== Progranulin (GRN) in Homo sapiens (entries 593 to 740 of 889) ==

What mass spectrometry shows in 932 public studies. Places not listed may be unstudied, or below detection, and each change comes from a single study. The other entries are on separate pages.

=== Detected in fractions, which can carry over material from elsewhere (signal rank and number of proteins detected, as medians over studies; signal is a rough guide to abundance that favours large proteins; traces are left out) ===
adipose-derived stem cells, culture medium [#190 of 700 (1 study)]
adipose-derived mesenchymal stromal cells, culture medium [#440 of 3700 (2 studies, 140 to 740)]
PANC-1 cells, culture medium [#340 of 2200 (2 studies, 300 to 380)]
LoVo cells, extracellular vesicles [#320 of 2000 (1 study)]
amniotic epithelial cells, culture medium [#220 of 890 (1 study)]
urine, extracellular vesicles [#390 of 2700 (3 studies, 310 to 520)]
colorectal cancer organoids, culture medium [#460 of 3700 (1 study)]
THP-1 macrophages, culture medium [#260 of 1200 (3 studies, 230 to 280)]
bone marrow mesenchymal stromal cells, culture medium [#340 of 1900 (1 study)]
monocyte-derived macrophages, cell surface [#240 of 890 (1 study)]
3D bone model, culture medium [#420 of 2300 (1 study)]
MCF-7 cells, extracellular vesicles [#410 of 2100 (1 study)]
breast fibroblasts, extracellular vesicles [#400 of 1900 (1 study)]
JEG-3 cells, extracellular vesicles (Homo sapiens with Zika virus) [#380 of 1600 (1 study)]
HEK293F cells, nucleus [#680 of 5100 (1 study)]
dental pulp stem cells, culture medium [#460 of 2300 (1 study)]
JEG-3 cells, extracellular vesicles [#390 of 1600 (1 study)]
pancreatic cancer cell lines, culture medium [#560 of 2900 (2 studies, 280 to 840)]
OMM2.5 cells, extracellular vesicles [#410 of 1600 (1 study)]
cancer-associated fibroblasts, culture medium [#670 of 4100 (1 study)]
blood plasma, depleted of abundant proteins [#530 of 2600 (2 studies, 520 to 540)]
metastatic melanoma tissue, extracellular vesicles [#820 of 6000 (1 study)]
fibroblasts, organelles (Homo sapiens with Murine respirovirus) [#860 of 6700 (1 study)]
skin, amyloid fibril extract [#460 of 1900 (1 study)]
RPE1 cells, DNA-protein cross-links [#510 of 2200 (1 study)]
fibroblasts, organelles [#890 of 6700 (1 study)]
stem cells from human exfoliated deciduous teeth, culture medium [#500 of 2100 (1 study)]
HCT116 cells, mitochondria [#630 of 2700 (1 study)]
retinal pigment epithelium, mitochondria-enriched fraction [#780 of 4100 (1 study)]
HEK293 cells, mitochondria [#660 of 2900 (1 study)]
U2OS cells, chromatin [#860 of 4400 (2 studies, 560 to 1200)]
mesenchymal stromal cells, extracellular vesicles [#610 of 2200 (1 study)]
N/TERT keratinocytes, cell surface [#710 of 2800 (1 study)]
prostate cancer cells, culture medium [#860 of 3600 (2 studies, 110 to 1600)]
fibroblasts, mitochondria [#700 of 2300 (1 study)]
lung cancer cell lines, culture medium [#1000 of 4100 (1 study)]
K562 cells, lysosomes [#1000 of 3700 (1 study)]
nasal epithelial cells, mucus [#1100 of 4000 (1 study)]
A549 cells, late endosomes (Homo sapiens with Influenza A virus) [#1700 of 7200 (1 study)]

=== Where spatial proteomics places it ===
lysosome [MRC-5 cells, HFFF2 cells, fibroblasts, U2OS cells, A549 cells]

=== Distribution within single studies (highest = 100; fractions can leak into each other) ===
biliary tract cancer cell lines 100, pleura cancer cell lines 93, pancreas cancer cell lines 90, central nervous system cancer cell lines 89, down to bone cancer cell lines 42
HCC1143 cells 100, T47D cells 94, MCF7 cells 81, SUM149PT cells 80, down to HCC1419 cells 50
HCC1937 cells 100, MDA-MB-231 cells 79, HCC2157 cells 70, BT-549 cells 61, down to MDA-MB-453 cells 40
Kupffer cells 100, hepatic stellate cells 32, liver sinusoidal endothelial cells 10, hepatocytes 3
foreskin fibroblasts 100, embryoid bodies 39, induced pluripotent stem cells 32
HT-29 cells 100, RKO cells 42, induced pluripotent stem cells 40
MM1 cells 100, ML-2 cells 61, Mono-Mac-6 cells 52, OCI-AML3 cells 50, down to SET-2 cells 2
SK-MEL-3 cells 100, G-361 cells 66, SK-MEL-1 cells 25, SH-4 cells 24, down to A375 cells 7
COG-LL-394h cells 100, COG-LL-402h cells 73, COG-LL-355h cells 70, TALL-104 cells 62, down to HPB-ALL cells 11
COR-L24 cells 100, KYSE-270 cells 81, TT cells 57, SU.86.86 cells 30
foreskin fibroblasts 100, 2102Ep cells 60
SK-N-AS cells 100, CAL-33 cells 93, HEK293T cells 57, Jurkat cells 35
pelvis 100, vertebra 56, skull 33
stromal vascular fraction 100, white adipose tissue 73
PLC/PRF/5 cells 100, HepG2 cells 43, Hep3B cells 42, HLF cells 38, down to HuH-6 cells 23
A431 cells 100, MCF7 cells 76, SK-MEL-2 cells 65, NCI-H2030 cells 51, down to Jurkat cells 17
colorectal cancer cell lines culture medium 100, cancer-associated fibroblasts culture medium 31, pancreatic cancer cell lines culture medium 26, lung cancer cell lines culture medium 22
Panc 10.05 cells 100, AsPC-1 cells 93, HPAC cells 76, PANC-1 cells 61, down to SW1990 cells 36
PLC/PRF/5 cells 100, HepG2 cells 43, Hep3B cells 42, HLF cells 38, down to Huh-6 cells 23
GIN8 cells membranes 100, GIN31 cells membranes 60, astrocytes membranes 32, GIN28 cells membranes 21
pancreatic stellate cells 100, PANC-1 and stellate cell co-culture 39, PANC-1 cells 34
pancreatic stellate cells 100, PANC-1 cells 36, PANC-1 and stellate cell co-culture 29
NOMO-1 cells 100, MOLM-16 cells 24, K562 cells 17
MCF10A cells 100, MDA-MB-231 cells 69, BT-549 cells 7
fractions of MDA-MB-231 cells: motile vesicles 100, large extracellular vesicles 96, blebbisomes 67, small extracellular vesicles 22

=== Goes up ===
6 Gy irradiation (48 h) vs untreated, in PBRM1 knockout cells — human 1BR3-hTERT immortalized fibroblasts — 2.1-fold (n=2)
A922500 (DGAT1 inhibitor, 72 h) vs untreated — human A375 melanoma cells — 1.7-fold (n=3)
gemcitabine plus JNK-IN-8 vs gemcitabine alone — human A375 melanoma cells — 1.8-fold (n=3)
vemurafenib (24 h) vs untreated — human A375 melanoma cells — 2.5-fold (n=3)
3D culture vs 2D adherent culture, control shGFP cells — human A673 Ewing sarcoma cells — 1.8-fold (n=3)
EBV infection (2 days) vs uninfected — primary B cells isolated from human peripheral blood and cultured — 1.4-fold (n=3)
EBV infection (4 days) vs uninfected — primary B cells isolated from human peripheral blood and cultured — 1.4-fold (n=3)
EBV infection (28 days) vs uninfected — primary B cells isolated from human peripheral blood and cultured — 1.8-fold (n=3)
100 µM paraquat (24 h) vs untreated — primary human brain microvascular endothelial cells expanded in culture — 1.5-fold (n=3)
triple-negative breast tumor vs matched adjacent non-tumor tissue — surgically resected breast tissue from patients with triple-negative breast cancer — 2.1-fold (n=9)
20 µM E2 vs untreated — human BT474 breast cancer cells — 1.7-fold (n=4)
hESC-macrophage engraftment vs no macrophages, day 3 — engineered cardiac microtissues from human embryonic stem cell-derived cardiomyocytes and fibroblasts — 2.3-fold (n=7)
microsatellite stable colorectal cancer vs healthy colon — newly synthesized secreted proteins in culture medium of patient-derived colon organoids — 5.6-fold (n=3)
1% O2 vs 20% O2 for 7 days — primary human coronary artery endothelial cells cultured for 7 days — 3.2-fold (n=5)
cortical organoids (BrainPhys medium) vs undifferentiated iPSCs — 10-week cortical organoids differentiated from human induced pluripotent stem cells vs human induced pluripotent stem cells (UCLiOO017-A-1 line) — quantified only in BrainPhys organoid (n=3)
17-AAG vs DMSO, in CHIP knockout cells — human cultured cell line — 1.7-fold (n=3)
Torin plus ATR inhibitor vs Torin alone — cultured human cells (FamC set) — 2.5-fold (n=4)
Torin plus ATR inhibitor vs Torin alone — cultured human cells (FamB set) — 3.2-fold (n=4)
STM METTL3 inhibitor vs DMSO — secreted proteins in conditioned medium of cultured human cells — 1.4-fold (n=4)
UVA irradiation (7 days) vs unirradiated — primary normal human epidermal keratinocytes (NHEK) expanded in culture — 1.9-fold (n=3)
neoplastic parenchyma vs histologically healthy acinar parenchyma — microdissected parenchymal regions of pancreas from pancreatic ductal adenocarcinoma patients — 3.7-fold (n=9)
invasive carcinoma vs FOXJ1-negative epithelium — laser-microdissected epithelial cells from human fallopian tube lesions and high-grade serous carcinoma — 2.2-fold (n=6)
YRDC knockdown vs control knockdown, both in high threonine medium — human GSC456 glioblastoma stem cells — 1.8-fold (n=4)
IL-1β vs vehicle control — culture medium of human HaCaT keratinocytes — 1.8-fold (n=5)
chloroquine vs untreated — human Hap1 cells — 2.6-fold (n=2)
gefitinib-resistant HCC827/GR vs parental HCC827 — human HCC827 lung adenocarcinoma cells — 3.8-fold (n=3)
TGFB1 (10 ng/mL, 48 h) vs untreated — human HCCLM3 hepatocellular carcinoma cells — 3.2-fold (n=3)
alternative oxidase expression vs none, in COX6B1 knockout cells — human HEK293 cells — 2-fold (n=3, technical repeats)
AOX expression in COX6B1 knockout vs COX6B1 knockout — human HEK293 cells — 3.1-fold (n=3)
chronic heat stress 39 °C for 1 day vs 37 °C, wild type — human HEK293T cells — 1.7-fold (n=3)
chronic heat stress 39 °C for 4 days vs 37 °C, wild type — human HEK293T cells — 2.2-fold (n=3)
chronic heat stress 39 °C for 4 days vs 37 °C, Hsp90α knockout — human HEK293T cells — 2-fold (n=3)
chronic heat stress 39 °C for 4 days vs 37 °C, Hsp90β knockout — human HEK293T cells — 1.6-fold (n=3)
LYSET knockout vs wild type — lysosomes purified from human HEK293T cells — 6.2-fold (n=3)
14 days on 2D polystyrene vs day 0 — CD34-positive hematopoietic stem cells from mobilized peripheral blood of healthy donors, expanded in vitro — 1.9-fold (n=4)
14 days on 3D PDMS scaffolds vs day 0 — CD34-positive hematopoietic stem cells from mobilized peripheral blood of healthy donors, expanded in vitro — 2.1-fold (n=4)
simvastatin (25 µM, 48 h) vs vehicle control — human HepG2 cells — 2.2-fold (n=3, technical repeats)
HCMV infection (48 h) vs mock, in wild-type cells — human HFF-1 foreskin fibroblasts — 2.3-fold (n=4)
HCMV infection (72 h) vs mock, in wild-type cells — human HFF-1 foreskin fibroblasts — 1.8-fold (n=4)
MG132 (from 2 h after infection) vs no MG132, in vaccinia virus infection at 12 h — human HFFF-TERT fibroblasts — 1.6-fold (n=3)
sodium butyrate (0.5 mM, 5 days) vs undifferentiated — human HL-60 clone 15 cells — 1.7-fold (n=4)
PHD2 and GSTP1 double knockout vs control — human HT29 colorectal cancer cells — 1.6-fold (n=3)
25 µM mitragynine (24 h) vs DMSO vehicle — human HT-29 colorectal adenocarcinoma cells — 3-fold (n=5)
50 µM mitragynine (24 h) vs DMSO vehicle — human HT-29 colorectal adenocarcinoma cells — 3.7-fold (n=5)
ionizing radiation-induced senescence vs proliferating cells — human hTERT RPE-1 retinal pigment epithelial cells — 1.5-fold (n=4)
10 mM FAC vs untreated — human Huh7 hepatoma cells — 1.6-fold (n=4)
day 7 vs day 0 of differentiation — human imBMEP-A immortalized bone marrow erythroid progenitor cells — 5-fold (n=8)
serum starvation (0.01% FBS, 1 day) vs complete medium — proliferative early-passage human IMR90 lung fibroblasts — 1.6-fold (n=3)
hydrogen peroxide (2 h, lysed 24 h later) vs untreated — proliferative early-passage human IMR90 lung fibroblasts — 1.7-fold (n=3)
differentiation time point 10 vs time point 1 — human iPSC-derived NGN2-induced glutamatergic neurons — 2.5-fold (n=2)
day 17 of differentiation vs day 0 — human induced pluripotent stem cells differentiated into keratinocytes in culture — 1.6-fold (n=5)
day 7 of differentiation vs day 0 iPSCs — human Ff-I01 iPSCs differentiated into hepatocyte-like cells in 2D culture — 1.6-fold (n=3)
day 9 of differentiation vs day 0 iPSCs — human Ff-I01 iPSCs differentiated into hepatocyte-like cells in 2D culture — 2.4-fold (n=3)
day 11 of differentiation vs day 0 iPSCs — human Ff-I01 iPSCs differentiated into hepatocyte-like cells in 2D culture — 3-fold (n=3)
day 13 of differentiation vs day 0 iPSCs — human Ff-I01 iPSCs differentiated into hepatocyte-like cells in 2D culture — 2.8-fold (n=3); this study has 2 more such comparisons
RNF19B activation vs non-targeting control, both after CTL019 CAR-T cells — human JeKo-1 mantle cell lymphoma cells with CRISPR activation — 1.9-fold (n=3)
pitavastatin (24 h) vs DMSO, in BRAF-inhibitor resistant cells — human K029A melanoma cells — 2.1-fold (n=3)
pitavastatin (24 h) vs DMSO, in LacZ-expressing cells — chronically BRAF-inhibitor adapted human K029A melanoma cells — 1.6-fold (n=3)
MYLIP knockdown vs non-targeting control — lysosomes isolated by Lyso-IP from human K562 CRISPRi cells (total lysosomal extract) — 1.4-fold (n=3)
differentiation day 1 (24 h) vs proliferating myoblasts (day -1) — immortalized human KM155C25 skeletal muscle satellite cells — 2.2-fold (n=3)
differentiation day 2 (48 h) vs proliferating myoblasts (day -1) — immortalized human KM155C25 skeletal muscle satellite cells — 2-fold (n=3)
differentiation day 3 (72 h) vs proliferating myoblasts (day -1) — immortalized human KM155C25 skeletal muscle satellite cells — 1.6-fold (n=3)
differentiation day 4 (96 h) vs proliferating myoblasts (day -1) — immortalized human KM155C25 skeletal muscle satellite cells — 1.4-fold (n=3)
severe alcohol-related hepatitis vs healthy liver — RIPA-soluble protein fraction of human liver tissue — 4.6-fold (n=11)
severe alcohol-related hepatitis vs alcohol-related cirrhosis — RIPA-soluble protein fraction of human liver tissue — 4.5-fold (n=12)
severe alcohol-related hepatitis vs healthy liver — RIPA-insoluble protein fraction of human liver tissue — 3.8-fold (n=11)
severe alcohol-related hepatitis vs alcohol-related cirrhosis — RIPA-insoluble protein fraction of human liver tissue — 4.5-fold (n=11)
10 nM R1881 vs ethanol vehicle — human LNCaP cells grown in charcoal-stripped serum medium — 1.8-fold (n=3)
day 15 of differentiation vs day 0, wild type — human LUHMES cells differentiated towards neurons in culture — 6.5-fold (n=3)
STARD7 shRNA knockdown vs control shRNA — human MCF7 breast cancer cells — 1.5-fold (n=3)
long-term estrogen deprivation vs parental regular medium — human MCF7 breast cancer cells — 1.6-fold (n=3)
fulvestrant (15 days) vs untreated — human MCF7 breast cancer cells — quantified only in fulvestrant (n=3)
palbociclib (7 days) vs DMSO, in serum-containing medium — human MDA-MB-231 breast cancer cells — 2.2-fold (n=2)
palbociclib (7 days) vs DMSO, serum-free medium for the last 24 h — human MDA-MB-231 breast cancer cells — 2.1-fold (n=3)
radioresistant vs parental (radiosensitive) — human MDA-MB-231 triple-negative breast cancer cells — 2-fold (n=3)
doxycycline-induced CTTN knockdown vs uninduced — Mel-167 circulating melanoma tumor cell line with doxycycline-inducible CTTN shRNA — 1.8-fold (n=3)
formalin-fixed paraffin-embedded vs fresh frozen preservation — WHO grade I meningioma tumour tissue from patients — 1.9-fold (n=8)
JPH203 plus MK-2206 vs JPH203 alone — human MIA PaCa-2 pancreatic cancer cells — 1.4-fold (n=3)
wild-type COX4I1 cDNA vs empty vector — mitochondria isolated from COX4I1-knockout human MOLM-13 leukemia cells — 1.7-fold (n=3)
100 nM crenolanib vs DMSO control — human MOLM-14 acute myeloid leukemia cells — 1.5-fold (n=3)
crenolanib plus HPI-1 combination vs DMSO control — human MOLM-14 acute myeloid leukemia cells — 1.4-fold (n=3)
doxycycline-induced CDS2 knockout vs DMSO vehicle — human MP41 uveal melanoma cells expressing Cas9 with a doxycycline-inducible CDS2 sgRNA — 1.3-fold (n=3)
ALKAL2 with lorlatinib vs ALKAL2 alone, 24 h — human NB1 neuroblastoma cells — 1.5-fold (n=2)